# Chlorocebus sabaeus PDHX (Dihydrolipoamide acetyltransferase component of pyruvate dehydrogenase complex)

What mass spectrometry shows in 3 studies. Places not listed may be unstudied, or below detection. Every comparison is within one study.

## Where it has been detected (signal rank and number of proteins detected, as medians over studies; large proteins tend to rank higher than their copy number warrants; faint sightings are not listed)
  Vero E6 cells (Chlorocebus sabaeus with Severe acute respiratory syndrome coronavirus 2) [no. 1800 of 5200 (2 studies, 1500 to 2100)]
  Vero E6 cells [no. 2000 of 5100 (2 studies, 1900 to 2100)]
  COS-7 cells [no. 3000 of 7900 (1 study)]